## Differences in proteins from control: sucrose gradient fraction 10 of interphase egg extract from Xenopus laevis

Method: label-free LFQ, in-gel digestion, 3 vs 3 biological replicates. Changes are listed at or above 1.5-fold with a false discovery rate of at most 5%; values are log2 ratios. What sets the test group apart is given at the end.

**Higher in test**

| Symbol | Accession | Protein name | Log2 fold change | Same direction in |
| --- | --- | --- | --- | --- |
| lmnb3.L | P10999 | Lamin-B3 | +8.2 | 3/3 |
| nup54.S | A0A8J1LKZ2 | nucleoporin 54kDa S homeolog isoform X1 | +6.0 | 3/3 |
| nup43.S | Q05AW3 | MGC154553 protein | +4.8 | 3/3 |
| nup188.S | A0A1L8F1N1 | nucleoporin NUP188 | +4.3 | 3/3 |
| MGC115599 | Q4KLR3 | MGC115599 protein | +4.2 | 3/3 |
| nup58.L | A4FU91 | Nupl1 protein | +3.9 | 3/3 |
| nup88.L | Q4KLQ6 | Nup88A protein | +3.8 | 3/3 |
| ranbp2.S | A0A8J0UNV9 | E3 SUMO-protein ligase RanBP2 | +3.8 | 3/3 |
| nup155.L | Q7ZWL0 | Nup155-prov protein | +3.2 | 3/3 |
| sumo1-a/sumo1-b | O57686 | Small ubiquitin-related modifier 1-A | +3.1 | 3/3 |
| nup205.L | A0A8J1MJ85 | nuclear pore complex protein Nup205 | +3.1 | 3/3 |
| nup93 | Q7ZX96 | Nuclear pore complex protein Nup93 | +3.0 | 3/3 |
| ranbp2.L | A0A8J1MB46 | E3 SUMO-protein ligase RanBP2 isoform X1 | +3.0 | 3/3 |
| nup98l.L | A0A8J1MAR3 | Nuclear pore complex protein Nup98-Nup96 | +2.9 | 3/3 |
| nup160.L | Q6IRS1 | MGC78785 protein | +2.9 | 3/3 |
| rangap1.L | Q7ZY43 | RAN GTPase activating protein 1 | +2.8 | 3/3 |
| nup37.L | Q66IZ6 | MGC83926 protein | +2.8 | 3/3 |
| nup62.L | A0A8J1LET0 | nucleoporin 62kDa L homeolog isoform X1 | +2.7 | 3/3 |
| sumo3 | Q7SZ22 | Small ubiquitin-related modifier 3 | +2.7 | 3/3 |
| nup85 | Q68FJ0 | Nuclear pore complex protein Nup85 | +2.6 | 3/3 |
| nup107.S | A0A8J0UTW4 | Nuclear pore complex protein | +2.6 | 3/3 |
| nup205.S | Q642R6 | MGC83295 protein | +2.5 | 3/3 |
| nup133.L | A0A1L8H1I9 | nuclear pore complex protein Nup133 | +2.5 | 3/3 |
| nup88.S | Q6DDV7 | Nup88B protein | +2.5 | 3/3 |
| seh1l-a/seh1l-b | Q4FZW5 | Nucleoporin SEH1-A | +2.3 | 3/3 |
| nup35.L | Q90XA9 | Nucleoporin NUP53 | +2.3 | 3/3 |
| nup214.L | Q9PVZ2 | Nucleoporin CAN | +2.1 | 3/3 |
| ube2i | P63282 | SUMO-conjugating enzyme UBC9 | +1.9 | 3/3 |
| rae1.L | A3KND1 | Rae1 protein homolog | +1.8 | 3/3 |
| nup35.S | A0A1L8EPF0 | Nucleoporin NUP53 | +1.8 | 3/3 |
| ahctf1 | Q5U249 | Protein ELYS | +1.6 | 3/3 |
| cdca9 | Q4V7H8 | Borealin-2 | +1.6 | 3/3 |
| smpd4 | Q5XHG1 | Sphingomyelin phosphodiesterase 4 | +1.4 | 3/3 |
| gle1.L | A0A8J1LHY4 | mRNA export factor GLE1 | +1.4 | 3/3 |
| wdr43.L | A0A1L8G6R0 | WD repeat-containing protein 43 | +1.4 | 3/3 |
| tcof1.S | A0A8J0UYA2 | Treacher Collins-Franceschetti syndrome 1 S homeolog isoform X1 | +1.2 | 3/3 |
| misp3.L | A0A8J1MP90 | Uncharacterized protein misp3.L | +1.2 | 3/3 |

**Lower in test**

| Gene | Protein id | Description | Log2 fold change | Same direction in |
| --- | --- | --- | --- | --- |
| psmb7.S | Q68EX4 | Proteasome subunit beta | -2.1 | 3/3 |
| eif3c.S | A0A8J0TWC5 | Eukaryotic translation initiation factor 3 subunit C | -1.8 | 3/3 |

What differed: Ran-L43E and PEG 3350 (lamin assembly conditions) vs buffer only. Interphase Xenopus laevis egg extract was given Ran-L43E, a Ran mutant that mimics nucleoplasmic conditions, together with the crowding agent PEG 3350, or buffer alone. The extract was then separated on a sucrose gradient and the tenth fraction was compared. Under these conditions the egg lamin, lamin-B3, assembles in the extract even though no nucleus forms.

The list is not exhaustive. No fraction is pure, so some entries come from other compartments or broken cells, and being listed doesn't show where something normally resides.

Lamin-B3 shows the largest rise. Nearly every other protein that rises is a nucleoporin from the Nup107–160 outer ring, the inner ring or the FG-repeat nucleoporins, or belongs to the RanBP2–RanGAP1–SUMO–UBC9 module on the pore's cytoplasmic filaments. This points to assembled lamin co-sedimenting with membranes that carry nuclear pore complexes.